# USP9X – ubiquitinyl hydrolase 1, Canis lupus

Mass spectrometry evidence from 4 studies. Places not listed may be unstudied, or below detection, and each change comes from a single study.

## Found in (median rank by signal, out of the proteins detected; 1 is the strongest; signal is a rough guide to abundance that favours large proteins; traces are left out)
  endothelial colony-forming cells [#2000 of 7200 (1 study)]
  mammary tumor [#1100 of 2000 (1 study)]

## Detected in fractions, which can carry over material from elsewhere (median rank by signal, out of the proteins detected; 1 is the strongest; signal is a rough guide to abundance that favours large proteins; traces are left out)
  dog uterine stromal cells, extracellular vesicles [#540 of 2200 (1 study)]

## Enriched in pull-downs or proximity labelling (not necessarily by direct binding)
  Pals1-APEX2-EGFP with H2O2 (0 min) vs no-peroxide control, in streptavidin pull-downs of APEX2 proximity-labelled proteins from MDCK-II cells: 6.5x (n=3)